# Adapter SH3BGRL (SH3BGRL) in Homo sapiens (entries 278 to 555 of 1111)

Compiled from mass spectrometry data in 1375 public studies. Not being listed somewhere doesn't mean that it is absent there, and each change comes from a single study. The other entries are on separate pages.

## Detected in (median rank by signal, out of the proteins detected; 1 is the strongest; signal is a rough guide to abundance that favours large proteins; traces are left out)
• HEK293A cells [rank 840 of 4400 (1 study)]
• coronary artery endothelial cells [rank 790 of 3900 (4 studies, 640 to 1300)]
• jejunal enterocytes [rank 990 of 6200 (1 study)]
• occipital cortex [rank 780 of 3800 (1 study)]
• MCF7 cells [rank 870 of 4600 (31 studies, middle half 550 to 1400)]
• SGBS preadipocytes [rank 650 of 2600 (1 study)]
• neural retina [rank 360 of 810 (1 study)]
• PC-3 cells [rank 1100 of 6900 (7 studies, 860 to 3900)]
• white matter [rank 710 of 3100 (4 studies, 520 to 910)]
• OVSAHO cells [rank 910 of 5000 (1 study)]
• T-ALL cells [rank 890 of 4800 (2 studies, 550 to 1200)]
• esophagus [rank 880 of 4600 (4 studies, 650 to 1600)]
• PLB-985 cells [rank 1000 of 5900 (1 study)]
• OCI-AML2 cells [rank 940 of 5200 (2 studies, 910 to 970)]
• tumor [rank 1000 of 6200 (1 study)]
• fibroblastic foci [rank 580 of 2000 (2 studies, 360 to 800)]
• temporal artery [rank 840 of 4200 (1 study)]
• myoblasts (Homo sapiens with Zika virus) [rank 750 of 3300 (1 study)]
• MM6 cells [rank 1000 of 5900 (1 study)]
• HL-60 cells [rank 880 of 4600 (6 studies, 190 to 2100)]
• amnion [rank 600 of 2100 (1 study)]
• iPSC-derived midbrain progenitor cells [rank 1100 of 6700 (1 study)]
• iPSC-derived neural stem cells (Homo sapiens with Dengue virus) [rank 510 of 1500 (1 study)]
• HFF-1 cells [rank 900 of 4700 (4 studies, 250 to 1400)]
• temporal lobe [rank 810 of 3800 (1 study)]
• frontal cortex [rank 780 of 3500 (6 studies, 400 to 880)]
• NALM-6 cells [rank 1200 of 8100 (1 study)]
• parietal cortex [rank 800 of 3700 (1 study)]
• brown adipocytes [rank 730 of 3100 (1 study)]
• low-grade serous ovarian carcinoma cell lines [rank 980 of 5500 (1 study)]
• luminal progenitor cells [rank 1000 of 5800 (1 study)]
• U251 cells [rank 990 of 5400 (3 studies, 860 to 1700)]
• Panc-1 cells [rank 1000 of 5600 (8 studies, middle half 940 to 1200)]
• thymus [rank 750 of 3100 (1 study)]
• left atrial appendage [rank 640 of 2200 (1 study)]
• blood serum [rank 500 of 1300 (1 study)]
• pancreatic stroma [rank 610 of 2000 (1 study)]
• HFFF2 cells [rank 1100 of 6700 (1 study)]
• HEL92.1.7 cells [rank 1000 of 5800 (1 study)]
• skeletal muscle myotubes [rank 800 of 3400 (2 studies, 560 to 1000)]
• occipital artery [rank 890 of 4200 (1 study)]
• saliva (microbial community with Homo sapiens) [rank 460 of 1100 (1 study)]
• JeKo-1 cells [rank 1000 of 5500 (1 study)]
• adrenal medulla [rank 680 of 2400 (1 study)]
• Burkitt lymphoma tumor [rank 960 of 4900 (1 study)]
• dermal lymphatic endothelial cells [rank 940 of 4600 (1 study)]
• Calu-3 cells (Homo sapiens with Severe acute respiratory syndrome coronavirus 2) [rank 1200 of 7400 (4 studies, 720 to 1800)]
• iris [rank 730 of 2800 (1 study)]
• pluripotent stem cell-derived neurons [rank 880 of 4100 (1 study)]
• CCRF-CEM cells [rank 840 of 3600 (1 study)]
• meibomian gland carcinoma cells [rank 850 of 3800 (1 study)]
• HFF-1 cells (Homo sapiens with Monkeypox virus) [rank 770 of 3000 (1 study)]
• SK-MEL-147 cells [rank 1200 of 8000 (1 study)]
• dorsal subventricular zone [rank 390 of 770 (1 study)]
• AC16 cells [rank 1100 of 6500 (2 studies, 1000 to 1200)]
• drain fluid [rank 540 of 1500 (1 study)]
• MM.1S cells [rank 1100 of 5600 (8 studies, middle half 850 to 1200)]
• differentiated SH-SY5Y cells [rank 520 of 1300 (1 study)]
• mammary xenograft tumor (Homo sapiens with Mus musculus) [rank 1300 of 8100 (1 study)]
• NB1 cells [rank 1300 of 8300 (2 studies, 860 to 1700)]
• striatum [rank 410 of 840 (1 study)]
• iPSC-derived neuronal cells [rank 1200 of 7600 (1 study)]
• BT40 cells [rank 980 of 4600 (1 study)]
• HK-2 cells (Homo sapiens with Severe acute respiratory syndrome coronavirus 2) [rank 940 of 4300 (1 study)]
• AML blasts [rank 1100 of 5800 (2 studies, 1000 to 1100)]
• pericytes (Homo sapiens with Severe acute respiratory syndrome coronavirus 2) [rank 1200 of 6500 (1 study)]
• intestine [rank 700 of 2400 (2 studies, 320 to 1100)]
• A549 cells [rank 1100 of 6300 (26 studies, middle half 920 to 1700)]
• A2780 cells [rank 1100 of 6100 (4 studies, 690 to 2100)]
• T cells [rank 840 of 3300 (6 studies, 250 to 2600)]
• SD-1 cells [rank 1100 of 5700 (1 study)]
• KMS-34 cells [rank 1000 of 4700 (1 study)]
• CD8+ T cell clones [rank 790 of 2800 (1 study)]
• umbilical vein endothelial cells [rank 950 of 4100 (6 studies, 480 to 1800)]
• pancreatic cancer cell lines [rank 880 of 3500 (1 study)]
• cultured adipocytes [rank 1100 of 6000 (1 study)]
• GSC456 glioblastoma stem cells [rank 1200 of 7000 (1 study)]
• kidney [rank 820 of 3100 (8 studies, middle half 690 to 1100)]
• kidney tubules [rank 1000 of 5000 (1 study)]
• MCF7 and T47D cells [rank 1300 of 7400 (1 study)]
• SK-MEL-2 cells [rank 1200 of 6600 (1 study)]
• wound fluid [rank 410 of 750 (1 study)]
• iPSC-derived neural stem cells (Homo sapiens with Zika virus) [rank 580 of 1500 (1 study)]
• synovial membrane [rank 1200 of 7000 (1 study)]
• olfactory bulb [rank 830 of 3000 (2 studies, 590 to 1100)]
• ileum [rank 890 of 3500 (1 study)]
• foreskin fibroblasts [rank 820 of 3000 (3 studies, 610 to 1300)]
• uterosacral ligament [rank 450 of 870 (1 study)]
• monocytes (Homo sapiens with Zika virus) [rank 810 of 2800 (1 study)]
• urothelial tumor cells [rank 930 of 3700 (1 study)]
• fibroblasts (Homo sapiens with Murine respirovirus) [rank 1300 of 7300 (1 study)]
• tumor-associated macrophages [rank 1000 of 4700 (2 studies, 1000 to 1100)]
• retina [rank 980 of 4100 (2 studies, 710 to 1200)]
• brainstem organoids [rank 840 of 3000 (1 study)]
• HAP1 cells [rank 1300 of 7100 (11 studies, middle half 860 to 2600)]
• iPSC-derived cardiomyocyte differentiation culture [rank 1000 of 4400 (1 study)]
• H441 cells [rank 1300 of 7700 (2 studies, 1300 to 1400)]
• cardiac fibroblasts [rank 870 of 3200 (2 studies, 790 to 940)]
• KBM-7 cells [rank 1300 of 7500 (1 study)]
• gingiva [rank 580 of 1400 (1 study)]
• peripheral blood AML blasts [rank 1100 of 5500 (1 study)]
• OVCAR-3 cells [rank 1300 of 7300 (3 studies, 1000 to 4500)]
• HCC1937 cells [rank 990 of 4100 (1 study)]
• prostate cancer organoids [rank 1300 of 7100 (1 study)]
• macrophages [rank 940 of 3600 (2 studies, 220 to 1600)]
• activated CD4+ T cells [rank 920 of 3400 (1 study)]
• thyroid [rank 690 of 1900 (3 studies, 590 to 1300)]
• iPSC-derived myoblasts [rank 1200 of 5700 (1 study)]
• sural nerve [rank 480 of 920 (1 study)]
• C1R cells [rank 740 of 2200 (1 study)]
• HPB-ALL cells [rank 900 of 3200 (1 study)]
• PANC-1 and stellate cell co-culture [rank 740 of 2200 (1 study)]
• cerebellar white matter [rank 470 of 890 (1 study)]
• lymphoblastoid cells [rank 950 of 3600 (2 studies, 860 to 1000)]
• brainstem [rank 1000 of 4000 (1 study)]
• dorsolateral prefrontal cortex [rank 850 of 2800 (1 study)]
• premotor cortex [rank 970 of 3700 (1 study)]
• hippocampus [rank 1000 of 4100 (4 studies, 810 to 1500)]
• Huh7 xenograft tumor (Homo sapiens with Mus musculus) [rank 1100 of 4400 (1 study)]
• bile duct [rank 840 of 2800 (2 studies, 260 to 1400)]
• AMO-1 cells [rank 1000 of 3900 (2 studies, 920 to 1100)]
• SK-OV-3 cells [rank 1000 of 3900 (4 studies, 390 to 1300)]
• internal thoracic artery endothelial cells [rank 890 of 3000 (1 study)]
• OPM-2 cells [rank 1500 of 8100 (1 study)]
• fibroblasts [rank 1300 of 6800 (5 studies, 460 to 2900)]
• skull bone marrow [rank 1100 of 4300 (1 study)]
• subcutaneous adipose tissue [rank 910 of 3100 (4 studies, 430 to 1800)]
• dermis [rank 780 of 2300 (3 studies, 540 to 1100)]
• ovarian carcinoma [rank 1100 of 4400 (1 study)]
• aqueous humor [rank 640 of 1500 (2 studies, 580 to 700)]
• lymph node [rank 740 of 2000 (1 study)]
• bronchoalveolar lavage fluid (Homo sapiens with Severe acute respiratory syndrome coronavirus 2) [rank 450 of 720 (1 study)]
• pancreatic stellate cells [rank 530 of 1000 (1 study)]
• iPSC-derived astrocytes (Homo sapiens with JC polyomavirus) [rank 1400 of 7600 (1 study)]
• P12-ICHIKAWA cells [rank 960 of 3300 (1 study)]
• pericytes (Homo sapiens with Human immunodeficiency virus 1 with Severe acute respiratory syndrome coronavirus 2) [rank 1300 of 6500 (1 study)]
• hTERT RPE-1 cells [rank 1400 of 7100 (3 studies, 550 to 2100)]
• glomerulus [rank 710 of 1800 (4 studies, 350 to 890)]
• Ewing sarcoma xenograft tumors (Homo sapiens with Mus musculus) [rank 1200 of 5600 (1 study)]
• embryonic stem cells [rank 1400 of 7200 (5 studies, 470 to 3000)]
• low-density neutrophils [rank 950 of 3200 (1 study)]
• HUVEC-CS cells [rank 1300 of 5900 (1 study)]
• iPSC-derived astrocytes [rank 1400 of 6800 (4 studies, 480 to 2100)]
• MDA-MB-231-LM2 cells [rank 1300 of 5600 (1 study)]
• dentate gyrus [rank 1200 of 4900 (1 study)]
• BJ fibroblasts [rank 840 of 2500 (1 study)]
• bone marrow mesenchymal progenitor cells [rank 990 of 3500 (1 study)]
• MEL202 R625G-DEG cells [rank 1500 of 7900 (1 study)]
• THP-1 cells (Homo sapiens with Semliki Forest virus) [rank 1200 of 4900 (1 study)]
• A549 cells (Homo sapiens with Severe acute respiratory syndrome coronavirus 2) [rank 1100 of 4500 (3 studies, 820 to 1500)]
• HEL cells [rank 1300 of 5500 (1 study)]
• Huh7 cells [rank 1400 of 6700 (4 studies, 940 to 7500)]
• subplate [rank 490 of 830 (1 study)]
• BT-474 cells [rank 1300 of 5800 (4 studies, 740 to 2100)]
• CaOV3 cells [rank 1200 of 5000 (1 study)]
• iPSC-derived neurons [rank 1400 of 6800 (6 studies, 540 to 3000)]
• NLF cells [rank 1000 of 3600 (1 study)]
• SH-SY5Y cells [rank 1500 of 7300 (14 studies, middle half 990 to 2100)]
• cortical organoids [rank 1200 of 4800 (5 studies, 440 to 1900)]
• urothelial tumoroids [rank 1100 of 3800 (1 study)]
• H1299 cells [rank 1500 of 7300 (3 studies, 1300 to 2800)]
• air-liquid interface bronchial epithelial cultures (Homo sapiens with Rhinovirus C) [rank 760 of 1900 (1 study)]
• sweat [rank 520 of 920 (2 studies, 490 to 560)]
• DKFZ-BT40 cells [rank 1300 of 5600 (1 study)]
• differentiated neural progenitor cells [rank 1300 of 5900 (1 study)]
• SW620 cells [rank 1400 of 6700 (4 studies, 1300 to 3600)]
• pancreatic β-like cell spheroids [rank 850 of 2400 (1 study)]
• fibroblasts (Homo sapiens with human cytomegalovirus) [rank 1400 of 6600 (1 study)]
• ReN-derived astrocytes [rank 850 of 2300 (1 study)]
• olfactory mucosa [rank 1000 of 3300 (1 study)]
• intrahepatic cholangiocarcinoma cell lines [rank 920 of 2700 (1 study)]
• osteoblasts [rank 1500 of 7100 (1 study)]
• astrocytes (Homo sapiens with Human immunodeficiency virus 1 with Severe acute respiratory syndrome coronavirus 2) [rank 1300 of 5600 (1 study)]
• Ramos cells [rank 1200 of 4500 (5 studies, 900 to 1800)]
• bone marrow mesenchymal stromal cells [rank 1200 of 4800 (2 studies, 710 to 1800)]
• pluripotent stem cells [rank 1400 of 5600 (1 study)]
• alveolar type 2 epithelial cells [rank 920 of 2600 (1 study)]
• MRC-5 cells (Homo sapiens with Simian adenovirus Y25 with Severe acute respiratory syndrome coronavirus 2) [rank 1400 of 5900 (1 study)]
• Mast97 cells [rank 1700 of 8700 (1 study)]
• SNU-C5 cells (Homo sapiens with Escherichia coli) [rank 1800 of 9100 (1 study)]
• HT-29 cells [rank 1600 of 7500 (5 studies, 1200 to 3100)]
• left ventricle [rank 1300 of 5000 (5 studies, 1000 to 2200)]
• breast lobules [rank 550 of 900 (1 study)]
• bronchial epithelial cells (Homo sapiens with Severe acute respiratory syndrome-related coronavirus) [rank 1400 of 5400 (1 study)]
• NCI-H292 cells [rank 1400 of 6000 (1 study)]
• entorhinal cortex [rank 1300 of 4800 (1 study)]
• DU145 cells [rank 1500 of 6200 (2 studies, 1400 to 1500)]
• MOLT-16 cells [rank 1100 of 3400 (1 study)]
• mesenchymal stem cells [rank 1500 of 6300 (3 studies, 670 to 2200)]
• epidermis [rank 930 of 2400 (2 studies, 860 to 990)]
• Tig120 fibroblasts [rank 1100 of 3500 (1 study)]
• infected red blood cells (Plasmodium falciparum with Homo sapiens) [rank 820 of 1900 (1 study)]
• testis [rank 1200 of 3900 (2 studies, 940 to 1400)]
• RD cells [rank 1700 of 7700 (2 studies, 800 to 2500)]
• hESC-derived organoids [rank 1600 of 7200 (1 study)]
• LS174T cells [rank 1300 of 4700 (2 studies, 1200 to 1400)]
• pancreatic cancer cells [rank 1500 of 6300 (1 study)]
• intestinal organoid monolayers (Homo sapiens with microbial community) [rank 1500 of 6300 (1 study)]
• LP-1 cells [rank 1700 of 8100 (1 study)]
• U-87 MG cells [rank 1600 of 7400 (3 studies, 1100 to 2000)]
• Capan-2 cells [rank 940 of 2400 (3 studies, 760 to 1500)]
• pleura [rank 1400 of 5500 (1 study)]
• HFFF-TERT fibroblasts [rank 1600 of 6900 (2 studies, 1200 to 2000)]
• CA1 region of hippocampus [rank 1400 of 5300 (1 study)]
• follicular fluid [rank 600 of 980 (1 study)]
• myospheres [rank 950 of 2500 (1 study)]
• SNU-C5 cells [rank 1700 of 8000 (1 study)]
• neural stem cells [rank 1800 of 8400 (2 studies, 840 to 2700)]
• induced pluripotent stem cells [rank 1600 of 7300 (18 studies, middle half 1200 to 2100)]
• spinal cord [rank 550 of 820 (1 study)]
• epithelium overlying fibroblastic foci [rank 970 of 2500 (1 study)]
• pancreas [rank 1200 of 3600 (6 studies, 520 to 1300)]
• SUM159PT cells [rank 1400 of 5600 (5 studies, 1200 to 3400)]
• SW48 cells [rank 1100 of 3400 (1 study)]
• endometrial stromal cells [rank 690 of 1300 (1 study)]
• surgical drain fluid [rank 800 of 1700 (1 study)]
• BT-549 cells [rank 1500 of 5900 (4 studies, 1300 to 2300)]
• epiretinal membrane [rank 660 of 1200 (1 study)]
• choroid plexus organoids [rank 1500 of 6300 (1 study)]
• H460 cells [rank 1300 of 4800 (2 studies, 630 to 2100)]
• K562 cells [rank 1500 of 5900 (23 studies, middle half 920 to 1900)]
• LNCaP AI cells [rank 1600 of 6700 (1 study)]
• U2OS cells [rank 1500 of 5900 (16 studies, middle half 1200 to 1800)]
• OKF6/TERT1 cells [rank 1300 of 4100 (1 study)]
• skin-derived mast cells [rank 1300 of 4100 (1 study)]
• adipocytes [rank 1200 of 3700 (2 studies, 1100 to 1300)]
• bronchial epithelial cells (Homo sapiens with Severe acute respiratory syndrome coronavirus 2) [rank 1400 of 5400 (1 study)]
• A1847 cells [rank 1300 of 4400 (1 study)]
• duodenum [rank 720 of 1300 (2 studies, 670 to 770)]
• myocardium [rank 1100 of 2800 (1 study)]
• colon goblet cells [rank 1600 of 6800 (1 study)]
• muscle-tendon tissue [rank 1100 of 3000 (1 study)]
• granulosa cells [rank 1300 of 4000 (4 studies, 770 to 1700)]
• GAMG cells [rank 1700 of 7000 (2 studies, 1600 to 1700)]
• Ewing sarcoma cells [rank 1700 of 7300 (1 study)]
• QH cells [rank 1200 of 3500 (1 study)]
• HFFF-TERT fibroblasts (Homo sapiens with human cytomegalovirus) [rank 1500 of 5800 (1 study)]
• nasal mucosa [rank 1000 of 2400 (2 studies, 370 to 1600)]
• Calu-3 cells [rank 1800 of 7400 (2 studies, 950 to 2600)]
• HFFF-TERT fibroblasts (Homo sapiens with Vaccinia virus) [rank 1700 of 6900 (2 studies, 1400 to 2000)]
• cultured breast cell line [rank 1700 of 6900 (1 study)]
• BT-20 cells [rank 1300 of 4000 (1 study)]
• RPE1 cells [rank 1300 of 3800 (4 studies, 1100 to 1400)]
• NCI-H660 cells [rank 2000 of 9500 (1 study)]
• Huh1 cells [rank 1600 of 5900 (2 studies, 1300 to 1800)]
• HFF-1 cells (Homo sapiens with Human betaherpesvirus 5) [rank 1500 of 5100 (1 study)]
• NCI-H2030 cells [rank 1600 of 6200 (1 study)]
• pericytes [rank 1700 of 6500 (1 study)]
• MUTZ-3 cells [rank 1300 of 4200 (1 study)]
• T47D cells [rank 1400 of 4800 (7 studies, 630 to 2600)]
• iPSC-derived cardiac cells [rank 1700 of 6800 (1 study)]
• OMM2.5 cells [rank 1200 of 3400 (1 study)]
• RPTEC/TERT1 cells [rank 1200 of 3300 (2 studies, 970 to 1400)]
• HPNE cells [rank 1500 of 4900 (1 study)]
• A549 cells (Homo sapiens with Simian adenovirus Y25 with Severe acute respiratory syndrome coronavirus 2) [rank 1700 of 6400 (1 study)]
• skeletal muscle organoids [rank 630 of 920 (1 study)]
• oral squamous cell carcinoma tissue [rank 860 of 1700 (1 study)]
• MRC-5 cells [rank 1200 of 3500 (3 studies, 540 to 1900)]
• transplanted colon organoids [rank 1400 of 4700 (1 study)]
• organotypic epidermis [rank 1700 of 6700 (1 study)]
• Hs 766T cells [rank 1000 of 2400 (2 studies, 1000 to 1100)]
• oral squamous cell carcinoma [rank 1400 of 4600 (1 study)]
• hepatic progenitor cells [rank 1200 of 3400 (1 study)]
• cerebrospinal fluid [rank 690 of 1100 (7 studies, 380 to 1000)]
• HEK293T cells [rank 1600 of 5500 (41 studies, middle half 1200 to 2000)]
• MDA-MB-231 cells [rank 1400 of 4200 (35 studies, middle half 980 to 2400)]
• NIH:OVCAR-3 cells [rank 1500 of 4900 (1 study)]
• H1792 cells [rank 1100 of 2900 (1 study)]
• BeWo b30 cells [rank 1400 of 4000 (1 study)]
• intermediate monocytes [rank 1400 of 4100 (1 study)]
• LM3 cells [rank 1600 of 5300 (1 study)]
• urine [rank 990 of 2100 (4 studies, 690 to 1500)]
• HGEK-16 gingival keratinocytes (Homo sapiens with Aggregatibacter actinomycetemcomitans) [rank 1200 of 3300 (1 study)]
• podocytes [rank 1100 of 2400 (1 study)]
• colon cancer cells [rank 1700 of 6100 (1 study)]
• ABC-1 cells [rank 1300 of 3300 (1 study)]
• EBC-1 cells [rank 1500 of 5000 (2 studies, 1200 to 1800)]
• placenta [rank 870 of 1600 (3 studies, 450 to 1000)]